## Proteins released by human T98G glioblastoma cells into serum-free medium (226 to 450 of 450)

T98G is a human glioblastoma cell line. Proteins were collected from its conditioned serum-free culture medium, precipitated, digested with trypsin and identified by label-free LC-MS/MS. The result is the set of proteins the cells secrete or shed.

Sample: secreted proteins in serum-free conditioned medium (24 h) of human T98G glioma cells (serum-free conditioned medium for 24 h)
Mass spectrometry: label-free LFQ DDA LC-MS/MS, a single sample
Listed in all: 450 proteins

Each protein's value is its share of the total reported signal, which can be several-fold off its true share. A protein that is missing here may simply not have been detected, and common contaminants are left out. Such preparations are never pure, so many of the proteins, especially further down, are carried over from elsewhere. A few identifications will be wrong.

Gene	Accession	Name	Amount (ppm)
TUBB4B	P68371	Tubulin beta-4B chain	320
MFGE8	Q08431	Lactadherin	320
GARS1	P41250	Glycine--tRNA ligase	320
PSMB1	P20618	Proteasome subunit beta type-1	320
MAT2A	P31153	S-adenosylmethionine synthase isoform type-2	310
SDF4	Q9BRK5	45 kDa calcium-binding protein	310
KYNU	Q16719	Kynureninase	310
MATR3	P43243	Matrin-3	310
HIBADH	P31937	3-hydroxyisobutyrate dehydrogenase, mitochondrial	310
FAM20C	Q8IXL6	Extracellular serine/threonine protein kinase FAM20C	310
CSF1	E9PKP4	Macrophage colony-stimulating factor 1	300
PSMA6	P60900	Proteasome subunit alpha type-6	300
ALDH3A1	P30838	Aldehyde dehydrogenase, dimeric NADP-preferring	300
GGH	Q92820	Gamma-glutamyl hydrolase	300
STRAP	Q9Y3F4	Serine-threonine kinase receptor-associated protein	300
COL5A1	P20908	Collagen alpha-1(V) chain	290
IDH1	O75874	Isocitrate dehydrogenase [NADP] cytoplasmic	290
ACOT7	O00154	Cytosolic acyl coenzyme A thioester hydrolase	290
CD109	Q6YHK3	CD109 antigen	290
SFPQ	P23246	Splicing factor, proline- and glutamine-rich	290
ACLY	P53396	ATP-citrate synthase	290
PSME2	Q9UL46	Proteasome activator complex subunit 2	290
PLAU	P00749	Urokinase-type plasminogen activator	290
HSPA4	P34932	Heat shock 70 kDa protein 4	280
PPP2R1A	P30153	Serine/threonine-protein phosphatase 2A 65 kDa regulatory subunit A alpha isoform	280
PLS3	P13797	Plastin-3	280
PAM	P19021	Peptidyl-glycine alpha-amidating monooxygenase	280
TIMP2	P16035	Metalloproteinase inhibitor 2	270
VAPA	Q9P0L0	Vesicle-associated membrane protein-associated protein A	270
ILF3	Q12906	Interleukin enhancer-binding factor 3	270
CAPNS1	P04632	Calpain small subunit 1	270
IGFBP6	P24592	Insulin-like growth factor-binding protein 6	260
OTUB1	Q96FW1	Ubiquitin thioesterase OTUB1	260
LMAN2	Q12907	Vesicular integral-membrane protein VIP36	260
PTGES3	Q15185	Prostaglandin E synthase 3	260
EIF3F	O00303	Eukaryotic translation initiation factor 3 subunit F	260
TCP1	P17987	T-complex protein 1 subunit alpha	260
PSMA1	P25786	Proteasome subunit alpha type-1	250
FBN1	P35555	Fibrillin-1	250
HTRA1	Q92743	Serine protease HTRA1	250
CCT5	P48643	T-complex protein 1 subunit epsilon	250
YBX1/YBX2/YBX3	P67809	Y-box-binding protein 1	250
RPS4X	P62701	Small ribosomal subunit protein eS4, X isoform	250
GPC1	P35052	Glypican-1	250
TPM4	P67936	Tropomyosin alpha-4 chain	250
CPE	P16870	Carboxypeptidase E	240
UBE2I	P63279	SUMO-conjugating enzyme UBC9	240
ACTR3	P61158	Actin-related protein 3	240
PEBP1	P30086	Phosphatidylethanolamine-binding protein 1	240
TARS1	P26639	Threonine--tRNA ligase 1, cytoplasmic	240
CPNE1	Q99829	Copine-1	230
PRDX5	P30044	Peroxiredoxin-5, mitochondrial	230
P3H1	Q32P28	Prolyl 3-hydroxylase 1	230
NID2	Q14112	Nidogen-2	220
S100A10	P60903	Protein S100-A10	220
IQGAP1	P46940	Ras GTPase-activating-like protein IQGAP1	220
HEBP1	Q9NRV9	Heme-binding protein 1	220
PGM1	P36871	Phosphoglucomutase-1	220
GLO1	Q04760	Lactoylglutathione lyase	220
YWHAB	P31946	14-3-3 protein beta/alpha	220
UROD	P06132	Uroporphyrinogen decarboxylase	220
WARS1	P23381	Tryptophan--tRNA ligase, cytoplasmic	210
RANGAP1	P46060	Ran GTPase-activating protein 1	210
XRCC5	P13010	X-ray repair cross-complementing protein 5	210
PRCP	P42785	Lysosomal Pro-X carboxypeptidase	210
ATP5F1B	P06576	ATP synthase F(1) complex subunit beta, mitochondrial	210
EIF3A	Q14152	Eukaryotic translation initiation factor 3 subunit A	200
SEPTIN7	Q16181	Septin-7	200
SUB1	P53999	Activated RNA polymerase II transcriptional coactivator p15	200
RPS15A	P62244	Small ribosomal subunit protein uS8	200
RNH1	P13489	Ribonuclease inhibitor	200
EHD1	Q9H4M9	EH domain-containing protein 1	200
VASN	Q6EMK4	Vasorin	200
DPYSL3	Q14195	Dihydropyrimidinase-related protein 3	200
ACAT2	Q9BWD1	Acetyl-CoA acetyltransferase, cytosolic	200
CBR1	P16152	Carbonyl reductase [NADPH] 1	190
RCC2	Q9P258	Protein RCC2	180
FUCA2	Q9BTY2	Plasma alpha-L-fucosidase	180
ACTR2	P61160	Actin-related protein 2	180
YWHAG	P61981	14-3-3 protein gamma	180
NARS1	O43776	Asparagine--tRNA ligase, cytoplasmic	180
NNMT	P40261	Nicotinamide N-methyltransferase	180
NUDC	Q9Y266	Nuclear migration protein nudC	170
CST3	P01034	Cystatin-C	170
PSMD7	P51665	26S proteasome non-ATPase regulatory subunit 7	170
EIF2S3/EIF2S3B	P41091	Eukaryotic translation initiation factor 2 subunit 3	170
CAP1	Q01518	Adenylyl cyclase-associated protein 1	170
CSRP1	P21291	Cysteine and glycine-rich protein 1	170
ANGPT1	Q15389	Angiopoietin-1	160
NUTF2	P61970	Nuclear transport factor 2	160
UBE2L3/UBE2L5	P68036	Ubiquitin-conjugating enzyme E2 L3	160
NIBAN2	Q96TA1	Protein Niban 2	150
ANXA6	P08133	Annexin A6	150
ADH5	P11766	Alcohol dehydrogenase class-3	150
SEPTIN2	Q15019	Septin-2	150
SHMT2	P34897	Serine hydroxymethyltransferase, mitochondrial	150
ERAP1	Q9NZ08	Endoplasmic reticulum aminopeptidase 1	150
SCG2	P13521	Secretogranin-2	150
CAPZA2	P47755	F-actin-capping protein subunit alpha-2	140
ACADVL	P49748	Very long-chain specific acyl-CoA dehydrogenase, mitochondrial	140
CMPK1	P30085	UMP-CMP kinase	140
UBE2V1/UBE2V2	Q13404	Ubiquitin-conjugating enzyme E2 variant 1	140
RNPEP	Q9H4A4	Aminopeptidase B	130
HNRNPA3	P51991	Heterogeneous nuclear ribonucleoprotein A3	130
RAP1B/RAP1A/RAP1BL	P61224	Ras-related protein Rap-1b	130
ILF2	Q12905	Interleukin enhancer-binding factor 2	130
C4A	P0C0L4	Complement C4-A	130
SNRNP200	O75643	U5 small nuclear ribonucleoprotein 200 kDa helicase	130
CLSTN2	Q9H4D0	Calsyntenin-2	130
SORD	Q00796	Sorbitol dehydrogenase	130
TWF1	Q12792	Twinfilin-1	130
PSMD13	Q9UNM6	26S proteasome non-ATPase regulatory subunit 13	120
SEMA3C	Q99985	Semaphorin-3C	120
SULF2	Q8IWU5	Extracellular sulfatase Sulf-2	120
PSMB4	P28070	Proteasome subunit beta type-4	120
MRC2	Q9UBG0	C-type mannose receptor 2	120
EIF3M	Q7L2H7	Eukaryotic translation initiation factor 3 subunit M	120
LTBP3	Q9NS15	Latent-transforming growth factor beta-binding protein 3	120
FKBP1A	P62942	Peptidyl-prolyl cis-trans isomerase FKBP1A	120
RPS3A	P61247	Small ribosomal subunit protein eS1	110
STC1	P52823	Stanniocalcin-1	110
EXT1	Q16394	Exostosin-1	110
CAB39/CAB39L	Q9Y376	Calcium-binding protein 39	110
CCT7	Q99832	T-complex protein 1 subunit eta	110
COL3A1	P02461	Collagen alpha-1(III) chain	110
GBA1	P04062	Lysosomal acid glucosylceramidase	110
CALR	P27797	Calreticulin	110
NACA/NACA4P	Q13765	Nascent polypeptide-associated complex subunit alpha	110
RPS20	P60866	Small ribosomal subunit protein uS10	110
PRNP	P04156	Major prion protein	100
PSMB8	P28062	Proteasome subunit beta type-8	100
SNRPD3	P62318	Small nuclear ribonucleoprotein Sm D3	100
COTL1	Q14019	Coactosin-like protein	100
ARHGDIA	P52565	Rho GDP-dissociation inhibitor 1	100
ECHS1	P30084	Enoyl-CoA hydratase, mitochondrial	100
EPRS1	P07814	Bifunctional glutamate/proline--tRNA ligase	100
AP2M1	Q96CW1	AP-2 complex subunit mu	99
RPS2	P15880	Small ribosomal subunit protein uS5	99
DUT	P33316	Deoxyuridine 5'-triphosphate nucleotidohydrolase, mitochondrial	99
HINT1	P49773	Adenosine 5'-monophosphoramidase HINT1	98
CNDP2	Q96KP4	Cytosolic non-specific dipeptidase	97
FSCN1	Q16658	Fascin	96
CDH6	P55285	Cadherin-6	93
PIR	O00625	Pirin	92
PPME1	Q9Y570	Protein phosphatase methylesterase 1	92
GCLM	P48507	Glutamate--cysteine ligase regulatory subunit	92
ARPC2	O15144	Actin-related protein 2/3 complex subunit 2	91
DDX6	P26196	Probable ATP-dependent RNA helicase DDX6	87
FUBP1	Q96AE4	Far upstream element-binding protein 1	84
RUVBL1	Q9Y265	RuvB-like 1	82
SGTA	O43765	Small glutamine-rich tetratricopeptide repeat-containing protein alpha	81
GLRX3	O76003	Glutaredoxin-3	81
GALNT2	Q10471	Polypeptide N-acetylgalactosaminyltransferase 2	80
PDE5A	O76074	cGMP-specific 3',5'-cyclic phosphodiesterase	79
CTNNB1	P35222	Catenin beta-1	78
EEF1B2	P24534	Elongation factor 1-beta	75
DBNL	Q9UJU6	Drebrin-like protein	72
GOLM1	Q8NBJ4	Golgi membrane protein 1	71
RPS8	P62241	Small ribosomal subunit protein eS8	69
SPTAN1	Q13813	Spectrin alpha chain, non-erythrocytic 1	69
PRPF19	Q9UMS4	Pre-mRNA-processing factor 19	69
UBE2N/UBE2NL	P61088	Ubiquitin-conjugating enzyme E2 N	67
RAD23B	P54727	UV excision repair protein RAD23 homolog B	67
PPA1	Q15181	Inorganic pyrophosphatase	67
ASPH	Q12797	Aspartyl/asparaginyl beta-hydroxylase	66
ARHGAP1	Q07960	Rho GTPase-activating protein 1	65
OAT	P04181	Ornithine aminotransferase, mitochondrial	65
BCAT2	O15382	Branched-chain-amino-acid aminotransferase, mitochondrial	64
CYFIP1	Q7L576	Cytoplasmic FMR1-interacting protein 1	63
ENAH	Q8N8S7	Protein enabled homolog	63
IARS2	Q9NSE4	Isoleucine--tRNA ligase, mitochondrial	59
MTAP	Q13126	S-methyl-5'-thioadenosine phosphorylase	58
LMNB2	Q03252	Lamin-B2	57
SF3B2	Q13435	Splicing factor 3B subunit 2	57
GNS	P15586	N-acetylglucosamine-6-sulfatase	56
PSMA4	P25789	Proteasome subunit alpha type-4	54
PSMG2	Q969U7	Proteasome assembly chaperone 2	54
BPNT1	O95861	3'(2'),5'-bisphosphate nucleotidase 1	54
SEC31A	O94979	Protein transport protein Sec31A	52
COMP	P49747	Cartilage oligomeric matrix protein	52
ALYREF	Q86V81	THO complex subunit 4	51
PSMB3	P49720	Proteasome subunit beta type-3	51
GNPDA1/GNPDA2	P46926	Glucosamine-6-phosphate deaminase 1	51
RPL3	P39023	Large ribosomal subunit protein uL3	50
RPL12	P30050	Large ribosomal subunit protein uL11	48
CCDC80	Q76M96	Coiled-coil domain-containing protein 80	48
RRBP1/NIN	Q9P2E9	Ribosome-binding protein 1	48
SRXN1	Q9BYN0	Sulfiredoxin-1	48
MVP	Q14764	Major vault protein	47
MAP4	P27816	Microtubule-associated protein 4	45
COPE	O14579	Coatomer subunit epsilon	44
RPS12	P25398	Small ribosomal subunit protein eS12	43
DYNLL1/DYNLL2	P63167	Dynein light chain 1, cytoplasmic	41
CAP2	P40123	Adenylyl cyclase-associated protein 2	40
MTDH	Q86UE4	Protein LYRIC	40
LASP1	Q14847	LIM and SH3 domain protein 1	39
MAP1B	P46821	Microtubule-associated protein 1B	36
DHX9	Q08211	ATP-dependent RNA helicase A	35
HDAC2	Q92769	Histone deacetylase 2	35
FLNC	Q14315	Filamin-C	35
RPL21	P46778	Large ribosomal subunit protein eL21	34
RPL13	P26373	Large ribosomal subunit protein eL13	33
PFDN2	Q9UHV9	Prefoldin subunit 2	33
GRB2	P62993	Growth factor receptor-bound protein 2	33
TWF2	Q6IBS0	Twinfilin-2	32
MAVS	Q7Z434	Mitochondrial antiviral-signaling protein	32
TTN	Q8WZ42	Titin	32
SERPINH1	P50454	Serpin H1	31
NMT1	P30419	Glycylpeptide N-tetradecanoyltransferase 1	31
PFKP	Q01813	ATP-dependent 6-phosphofructokinase, platelet type	30
SEC13	P55735	Protein SEC13 homolog	29
PSMA5	P28066	Proteasome subunit alpha type-5	29
PIN4	Q9Y237	Peptidyl-prolyl cis-trans isomerase NIMA-interacting 4	27
DBI	P07108	Acyl-CoA-binding protein	24
LRRC59	Q96AG4	Leucine-rich repeat-containing protein 59	23
CTSO	P43234	Cathepsin O	22
YWHAH	Q04917	14-3-3 protein eta	20
COPG1	Q9Y678	Coatomer subunit gamma-1	19
GNB2/GNB1/GNB4/…	P62879	Guanine nucleotide-binding protein G(I)/G(S)/G(T) subunit beta-2	16
FDPS	P14324	Farnesyl pyrophosphate synthase	13
CYRIB	Q9NUQ9	CYFIP-related Rac1 interactor B	13
UNC45A	Q9H3U1	Protein unc-45 homolog A	13
S100A6	P06703	Protein S100-A6	10
RAB7A	P51149	Ras-related protein Rab-7a	8.5
SNRNP70	P08621	U1 small nuclear ribonucleoprotein 70 kDa	8.3